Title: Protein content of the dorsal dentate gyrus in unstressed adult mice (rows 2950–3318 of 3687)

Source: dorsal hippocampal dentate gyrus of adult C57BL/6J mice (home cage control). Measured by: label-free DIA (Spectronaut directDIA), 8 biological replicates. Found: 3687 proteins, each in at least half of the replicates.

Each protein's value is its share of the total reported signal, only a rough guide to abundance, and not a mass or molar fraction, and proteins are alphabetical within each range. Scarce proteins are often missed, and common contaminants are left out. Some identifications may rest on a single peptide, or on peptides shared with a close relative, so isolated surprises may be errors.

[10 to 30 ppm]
Aamdc (Mth938 domain-containing protein); Abhd11 (sn-1-specific diacylglycerol lipase ABHD11); Abhd17b (Alpha/beta hydrolase domain-containing protein 17B); Abhd3 (Phospholipase ABHD3); Acads (Short-chain specific acyl-CoA dehydrogenase, mitochondrial); Ache (Acetylcholinesterase); Acot1 (Acyl-coenzyme A thioesterase 1); Acox1 (Peroxisomal acyl-coenzyme A oxidase 1); Acss1 (Acetyl-coenzyme A synthetase 2-like, mitochondrial); Acy1 (Aminoacylase-1); Adcy2 (Adenylate cyclase type 2); Adgrb1 (Adhesion G protein-coupled receptor B1); Adpgk (ADP-dependent glucokinase); Adrm1 (Proteasomal ubiquitin receptor ADRM1); Afdn (Afadin); Agap1 (Arf-GAP with GTPase, ANK repeat and PH domain-containing protein 1); Agfg1 (Arf-GAP domain and FG repeat-containing protein 1); Aida (Axin interactor, dorsalization-associated protein); Aifm3 (Apoptosis-inducing factor 3); Akap10 (A-kinase anchor protein 10, mitochondrial).
Ank1 (Ankyrin-1); Ankrd28 (Serine/threonine-protein phosphatase 6 regulatory ankyrin repeat subunit A); Anxa4 (Annexin A4); Ap3b1 (AP-3 complex subunit beta-1); Ap3m1 (AP-3 complex subunit mu-1); Apip (Methylthioribulose-1-phosphate dehydratase); Aplp2 (Amyloid beta precursor like protein 2); Arhgap26 (Rho GTPase-activating protein 26); Arhgdib (Rho GDP-dissociation inhibitor 2); Armcx3 (Armadillo repeat-containing X-linked protein 3); Arvcf (Splicing regulator ARVCF); Asap2 (Arf-GAP with SH3 domain, ANK repeat and PH domain-containing protein 2); Bag4 (BAG family molecular chaperone regulator 4); Bcap31 (B-cell receptor-associated protein 31); Bckdk (Branched-chain alpha-ketoacid dehydrogenase kinase); Bltp3b (Bridge-like lipid transfer protein family member 3B); Bola1 (BolA-like protein 1); Brcc3 (Lys-63-specific deubiquitinase BRCC36); Btbd8 (BTB/POZ domain-containing protein 8); Btf3 (Transcription factor BTF3).
Cacna1c (Voltage-dependent L-type calcium channel subunit alpha-1C); Cad (Multifunctional protein CAD); Calu (Calumenin); Camsap1 (Calmodulin-regulated spectrin-associated protein 1); Carhsp1 (Calcium-regulated heat stable protein 1); Cavin1 (Caveolae-associated protein 1); Cbl (E3 ubiquitin-protein ligase CBL); Cc2d1a (Coiled-coil and C2 domain-containing protein 1A); Ccdc92 (Coiled-coil domain-containing protein 92); Ccdc93 (Coiled-coil domain-containing protein 93); Ccs (Copper chaperone for superoxide dismutase); Celf1 (CUGBP Elav-like family member 1); Cetn2 (Centrin-2); Cfdp1 (Craniofacial development protein 1); Chd4 (Chromodomain-helicase-DNA-binding protein 4); Chgb (Secretogranin-1); Chm (Rab proteins geranylgeranyltransferase component A 1); Clcn3 (H(+)/Cl(-) exchange transporter 3); Clcn6 (H(+)/Cl(-) exchange transporter 6); Clic1 (Chloride intracellular channel protein 1).
Clpx (ATP-dependent clpX-like chaperone, mitochondrial); Cluh (Clustered mitochondria protein homolog); Cnbp (CCHC-type zinc finger nucleic acid binding protein); Cnot1 (CCR4-NOT transcription complex subunit 1); Commd3 (COMM domain-containing protein 3); Commd9 (COMM domain-containing protein 9); Cops7b (COP9 signalosome complex subunit 7b); Coq5 (2-methoxy-6-polyprenyl-1,4-benzoquinol methylase, mitochondrial); Coq7 (NADPH-dependent 3-demethoxyubiquinone 3-hydroxylase, mitochondrial); Cpne5 (Copine-5); Cpped1 (Serine/threonine-protein phosphatase CPPED1); Crocc (Rootletin); Crot (Peroxisomal carnitine O-octanoyltransferase); Csnk1e (Casein kinase I isoform epsilon); Ctbp2 (C-terminal-binding protein 2); Cul4b (Cullin-4B); Cutc (Copper homeostasis protein cutC homolog); Dag1 (Dystroglycan 1); Dcun1d2 (DCN1-like protein 2); Dhx30 (ATP-dependent RNA helicase DHX30).
Dnajb5 (DnaJ homolog subfamily B member 5); Dpm1 (Dolichol-phosphate mannosyltransferase subunit 1); Dpp7 (Dipeptidyl peptidase 2); Dpp8 (Dipeptidyl peptidase 8); Dus3l (tRNA-dihydrouridine(47) synthase [NAD(P)(+)]-like); Eci2 (Enoyl-CoA delta isomerase 2); Ecpas (Proteasome adapter and scaffold protein ECM29); Eef1e1 (Eukaryotic translation elongation factor 1 epsilon-1); Efnb1 (Ephrin-B1); Elavl2 (ELAV-like protein 2); Elavl4 (ELAV-like protein 4); Elmo1 (Engulfment and cell motility protein 1); Elp4 (Elongator complex protein 4); Emc7 (Endoplasmic reticulum membrane protein complex subunit 7); Erlec1 (Endoplasmic reticulum lectin 1); Ero1a (ERO1-like protein alpha); Esyt1 (Extended synaptotagmin-1); Esyt2 (Extended synaptotagmin-2); Evl (Ena/VASP-like protein); Fam169a (Soluble lamin-associated protein of 75 kDa).
Fbll1 (RNA 2'-O-methyltransferase FBLL1); Fbxl15 (F-box/LRR-repeat protein 15); Fbxo6 (F-box only protein 6); Fbxo7 (F-box only protein 7); Fgf1 (Fibroblast growth factor 1); Fmr1 (Fragile X messenger ribonucleoprotein 1); Fnta (Protein farnesyltransferase/geranylgeranyltransferase type-1 subunit alpha); Folh1 (Glutamate carboxypeptidase 2); Fto (Alpha-ketoglutarate-dependent dioxygenase FTO); Fxr1 (RNA-binding protein FXR1); Fxr2 (RNA-binding protein FXR2); G6pc3 (Glucose-6-phosphatase 3); Galnt17 (Polypeptide N-acetylgalactosaminyltransferase 17); Gatm (Glycine amidinotransferase, mitochondrial); Gcat (2-amino-3-ketobutyrate coenzyme A ligase, mitochondrial); Gdpgp1 (GDP-D-glucose phosphorylase 1); Gfra1 (GDNF family receptor alpha-1); Gfus (GDP-L-fucose synthase); Glb1 (Beta-galactosidase); Golga7 (Golgin subfamily A member 7).
Gpsm1 (G-protein-signaling modulator 1); Grik2 (Glutamate receptor ionotropic, kainate 2); Haghl (Hydroxyacylglutathione hydrolase-like protein); Hdac1 (Histone deacetylase 1); Hdgfl2 (Hepatoma-derived growth factor-related protein 2); Heatr5b (HEAT repeat-containing protein 5B); Hexa (Beta-hexosaminidase subunit alpha); Hip1 (Huntingtin-interacting protein 1); Hmgn5 (High mobility group nucleosome-binding domain-containing protein 5); Hspbp1 (Hsp70-binding protein 1); Htatsf1 (17S U2 SnRNP complex component HTATSF1); Iah1 (Isoamyl acetate-hydrolyzing esterase 1 homolog); Igsf21 (Immunoglobulin superfamily member 21); Ilvbl (2-hydroxyacyl-CoA lyase 2); Islr2 (Immunoglobulin superfamily containing leucine-rich repeat protein 2); Jph3 (Junctophilin-3); Katnb1 (Katanin p80 WD40 repeat-containing subunit B1); Kcnb1 (Potassium voltage-gated channel subfamily B member 1); Kcnip2 (A-type potassium channel modulatory protein KCNIP2); Kit (Mast/stem cell growth factor receptor Kit).
Kpna1 (Importin subunit alpha-5); Kpna6 (Importin subunit alpha-7); Ktn1 (Kinectin); Kyat1 (Kynurenine--oxoglutarate transaminase 1); Lamc1 (Laminin subunit gamma-1); Lamtor2 (Ragulator complex protein LAMTOR2); Lgi2 (Leucine-rich repeat LGI family member 2); Lgmn (Legumain); Lhpp (Phospholysine phosphohistidine inorganic pyrophosphate phosphatase); Limch1 (LIM and calponin homology domains-containing protein 1); Limd2 (LIM domain-containing protein 2); Lipt2 (Octanoyl-[acyl-carrier-protein]:protein N-octanoyltransferase LIPT2, mitochondrial); Lmbrd2 (G-protein coupled receptor-associated protein LMBRD2); Lnpep (Leucyl-cystinyl aminopeptidase); Lpgat1 (Acyl-CoA:lysophosphatidylglycerol acyltransferase 1); Lrrc8c (Volume-regulated anion channel subunit LRRC8C); Lrrtm2 (Leucine-rich repeat transmembrane neuronal protein 2); Lypd1 (Ly6/PLAUR domain-containing protein 1); Macroh2a2 (Core histone macro-H2A.2); Magi1 (Membrane-associated guanylate kinase, WW and PDZ domain-containing protein 1).
Mapk8 (Mitogen-activated protein kinase 8); Mark3 (MAP/microtubule affinity-regulating kinase 3); Mark4 (MAP/microtubule affinity-regulating kinase 4); Mars2 (Methionine--tRNA ligase, mitochondrial); Mast1 (Microtubule-associated serine/threonine-protein kinase 1); Matn4 (Matrilin-4); Mbd3 (Methyl-CpG-binding domain protein 3); Mfsd6 (Major facilitator superfamily domain-containing protein 6); Miga2 (Mitoguardin 2); Mios (GATOR2 complex protein MIOS); Mipep (Mitochondrial intermediate peptidase); Mms19 (MMS19 nucleotide excision repair protein homolog); Mogs (Mannosyl-oligosaccharide glucosidase); Mrpl1 (Large ribosomal subunit protein uL1m); Mrpl10 (Large ribosomal subunit protein uL10m); Mrpl14 (Large ribosomal subunit protein uL14m); Mrpl15 (Large ribosomal subunit protein uL15m); Mrpl37 (Large ribosomal subunit protein mL37); Mrpl40 (Large ribosomal subunit protein mL40); Mrpl45 (Large ribosomal subunit protein mL45).
Mrps18a (Large ribosomal subunit protein mL66); Mrps27 (Small ribosomal subunit protein mS27); Mrrf (Ribosome-recycling factor, mitochondrial); Mrtfb (Myocardin-related transcription factor B); Msi2 (RNA-binding protein Musashi homolog 2); Mtmr12 (Myotubularin-related protein 12); Mycbp2 (E3 ubiquitin-protein ligase MYCBP2); Myo1d (Unconventional myosin-Id); Naa30 (N-alpha-acetyltransferase 30); Ncbp1 (Nuclear cap-binding protein subunit 1); Ndufaf5 (Arginine-hydroxylase NDUFAF5, mitochondrial); Necab1 (N-terminal EF-hand calcium-binding protein 1); Nenf (Neudesin); Nlgn1 (Neuroligin-1); Noct (Nocturnin); Nrp2 (Neuropilin-2); Nrxn2 (Neurexin-2); Nt5c1a (Cytosolic 5'-nucleotidase 1A); Ntmt1 (N-terminal Xaa-Pro-Lys N-methyltransferase 1); Nucb2 (Nucleobindin-2).
Nudcd1 (NudC domain-containing protein 1); Nup35 (Nucleoporin NUP35); Osbp2 (Oxysterol-binding protein 2); Osbpl2 (Oxysterol-binding protein-related protein 2); Osbpl9 (Oxysterol-binding protein-related protein 9); Oxsm (3-oxoacyl-[acyl-carrier-protein] synthase, mitochondrial); Pam (Peptidyl-glycine alpha-amidating monooxygenase); Pam16 (Mitochondrial import inner membrane translocase subunit TIM16); Pank4 (4'-phosphopantetheine phosphatase); Pars2 (Probable proline--tRNA ligase, mitochondrial); Parva (Alpha-parvin); Pde4a (3',5'-cyclic-AMP phosphodiesterase 4A); Pdlim5 (PDZ and LIM domain protein 5); Pex11b (Peroxisomal membrane protein 11B); Pex19 (Peroxisomal biogenesis factor 19); Phkb (Phosphorylase b kinase regulatory subunit beta); Pigs (GPI-anchor transamidase component PIGS); Pip5k1a (Phosphatidylinositol 4-phosphate 5-kinase type-1 alpha); Plin3 (Perilipin-3); Plpp6 (Polyisoprenoid diphosphate/phosphate phosphohydrolase PLPP6).
Plxnb2 (Plexin-B2); Pnkd (Probable thioesterase PNKD); Pnn (Pinin); Pomgnt2 (Protein O-linked-mannose beta-1,4-N-acetylglucosaminyltransferase 2); Ppif (Peptidyl-prolyl cis-trans isomerase F, mitochondrial); Ppil1 (Peptidyl-prolyl cis-trans isomerase-like 1); Ppp1r12b (Protein phosphatase 1 regulatory subunit 12B); Ppp1r12c (Protein phosphatase 1 regulatory subunit 12C); Prepl (Prolyl endopeptidase-like); Prkag2 (5'-AMP-activated protein kinase subunit gamma-2); Prpf31 (U4/U6 small nuclear ribonucleoprotein Prp31); Prune2 (Protein prune homolog 2); Ptbp3 (Polypyrimidine tract-binding protein 3); Ptdss1 (Phosphatidylserine synthase 1); Pten (Phosphatidylinositol 3,4,5-trisphosphate 3-phosphatase and dual-specificity protein phosphatase PTEN); Ptp4a1 (Protein tyrosine phosphatase type IVA 1); Ptpmt1 (Phosphatidylglycerophosphatase and protein-tyrosine phosphatase 1); Ptprj (Receptor-type tyrosine-protein phosphatase eta); Ptprn (Receptor-type tyrosine-protein phosphatase-like N); Ptprn2 (Receptor-type tyrosine-protein phosphatase N2).
Ptrh2 (Peptidyl-tRNA hydrolase 2, mitochondrial); Pzp (Pregnancy zone protein); Q9CYI0 (Protein Njmu-R1); Q9CYS6 (Uncharacterized protein C2orf72 homolog); Qrsl1 (Glutamyl-tRNA(Gln) amidotransferase subunit A, mitochondrial); Rab11fip2 (Rab11 family-interacting protein 2); Rab11fip5 (Rab11 family-interacting protein 5); Rab31 (Ras-related protein Rab-31); Rab3ip (Rab-3A-interacting protein); Rabgef1 (Rab5 GDP/GTP exchange factor); Ranbp2 (E3 SUMO-protein ligase RanBP2); Ranbp9 (Ran-binding protein 9); Rasgrf2 (Ras-specific guanine nucleotide-releasing factor 2); Rbbp7 (Histone-binding protein RBBP7); Rdh11 (Retinol dehydrogenase 11); Rell2 (RELT-like protein 2); Rexo2 (Oligoribonuclease, mitochondrial); Rimoc1 (RAB7A-interacting MON1-CCZ1 complex subunit 1); Rprd1b (Regulation of nuclear pre-mRNA domain-containing protein 1B); Rundc3a (RUN domain-containing protein 3A).
S100a16 (Protein S100-A16); Sars2 (Serine--tRNA ligase, mitochondrial); Scarb2 (Lysosome membrane protein 2); Scg3 (Secretogranin-3); Selenof (Selenoprotein F); Selenom (Selenoprotein M); Serpina1e (Alpha-1-antitrypsin 1-5); Serpina3k (Serine protease inhibitor A3K); Serpinb1a (Leukocyte elastase inhibitor A); Serpini1 (Neuroserpin); Shoc2 (Leucine-rich repeat protein SHOC-2); Slc12a9 (Solute carrier family 12 member 9); Slc20a2 (Sodium-dependent phosphate transporter 2); Slc22a17 (Solute carrier family 22 member 17); Slc25a42 (Mitochondrial coenzyme A transporter SLC25A42); Slc39a7 (Zinc transporter SLC39A7); Slc4a1 (Band 3 anion transport protein); Slc4a8 (Electroneutral sodium bicarbonate exchanger 1); Slc9a7 (Sodium/hydrogen exchanger 7); Slmap (Sarcolemmal membrane-associated protein).
Smad4 (Mothers against decapentaplegic homolog 4); Snrnp40 (U5 small nuclear ribonucleoprotein 40 kDa protein); Sorl1 (Sortilin-related receptor); Spart (Spartin); Spast (Spastin); Spg7 (Mitochondrial inner membrane m-AAA protease component paraplegin); Sphk2 (Sphingosine kinase 2); Spock2 (Testican-2); Srrm1 (Serine/arginine repetitive matrix protein 1); Stk11 (Serine/threonine-protein kinase STK11); Sugp2 (SURP and G-patch domain-containing protein 2); Surf1 (Surfeit locus protein 1); Tab1 (TGF-beta-activated kinase 1 and MAP3K7-binding protein 1); Tanc1 (Protein TANC1); Tango2 (Transport and Golgi organization 2 homolog); Tbc1d9b (TBC1 domain family member 9B); Tbcc (Tubulin-specific chaperone C); Tbl2 (Transducin beta-like protein 2); Tcerg1 (Transcription elongation regulator 1); Tenm4 (Teneurin-4).
Tex2 (Testis-expressed protein 2); Thsd7a (Thrombospondin type-1 domain-containing protein 7A); Tial1 (Nucleolysin TIAR); Tjp2 (Tight junction protein 2); Tkfc (Triokinase/FMN cyclase); Tmcc2 (Transmembrane and coiled-coil domains protein 2); Tmx3 (Protein disulfide-isomerase TMX3); Top2b (DNA topoisomerase 2-beta); Tp53bp1 (TP53-binding protein 1); Tppp3 (Tubulin polymerization-promoting protein family member 3); Trappc10 (Trafficking protein particle complex subunit 10); Trappc14 (Trafficking protein particle complex subunit 14); Tsc1 (Hamartin); Tsnax (Translin-associated protein X); Tstd3 (Thiosulfate sulfurtransferase/rhodanese-like domain-containing protein 3); Ttc38 (Tetratricopeptide repeat protein 38); Ttc39c (Tetratricopeptide repeat protein 39C); Txn2 (Thioredoxin, mitochondrial); Uap1 (UDP-N-acetylhexosamine pyrophosphorylase); Ubash3b (Ubiquitin-associated and SH3 domain-containing protein B).
Ube2v1 (Ubiquitin-conjugating enzyme E2 variant 1); Ube3c (Ubiquitin-protein ligase E3C); Ube4a (Ubiquitin conjugation factor E4 A); Ubxn4 (UBX domain-containing protein 4); Unc5a (Netrin receptor UNC5A); Uprt (Uracil phosphoribosyltransferase homolog); Uqcc1 (Ubiquinol-cytochrome c reductase complex assembly factor 1); Uqcc2 (Ubiquinol-cytochrome c reductase complex assembly factor 2); Uros (Uroporphyrinogen-III synthase); Usp11 (Ubiquitin carboxyl-terminal hydrolase 11); Usp19 (Ubiquitin carboxyl-terminal hydrolase 19); Vamp4 (Vesicle-associated membrane protein 4); Vipas39 (Spermatogenesis-defective protein 39 homolog); Vps11 (Vacuolar protein sorting-associated protein 11 homolog); Vps26c (Vacuolar protein sorting-associated protein 26C); Vps37c (Vacuolar protein sorting-associated protein 37C); Washc4 (WASH complex subunit 4); Wdr82 (WD repeat-containing protein 82); Ylpm1 (YLP motif-containing protein 1); Yod1 (Ubiquitin thioesterase OTU1).
Zdhhc5 (Palmitoyltransferase ZDHHC5); Znf428 (Zinc finger protein 428); Znf512 (Zinc finger protein 512); Znrd2 (Protein ZNRD2); Zwint (Outer kinetochore KNL1 complex subunit ZWINT).

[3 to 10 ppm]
Arhgap23 (Rho GTPase-activating protein 23); Arsa (Arylsulfatase A); Atg2b (Autophagy-related protein 2 homolog B); Chchd4 (Mitochondrial intermembrane space import and assembly protein 40); Col4a1 (Collagen alpha-1(IV) chain); Cpm (Carboxypeptidase M); Cpt2 (Carnitine O-palmitoyltransferase 2, mitochondrial); Csnk1g3 (Casein kinase I isoform gamma-3); Dtnb (Dystrobrevin beta); Grm4 (Metabotropic glutamate receptor 4); Itga6 (Integrin alpha-6); Magi3 (Membrane-associated guanylate kinase, WW and PDZ domain-containing protein 3); Memo1 (Protein MEMO1); Mug1 (Murinoglobulin-1); Ncoa7 (Nuclear receptor coactivator 7); Nid1 (Nidogen-1); Pi4k2a (Phosphatidylinositol 4-kinase type 2-alpha); Pik3r1 (Phosphatidylinositol 3-kinase regulatory subunit alpha); Pir (Pirin); Rrbp1 (Ribosome-binding protein 1); Spire1 (Protein spire homolog 1); Trpv2 (Transient receptor potential cation channel subfamily V member 2); Usp4 (Ubiquitin carboxyl-terminal hydrolase 4); Wnk2 (Serine/threonine-protein kinase WNK2).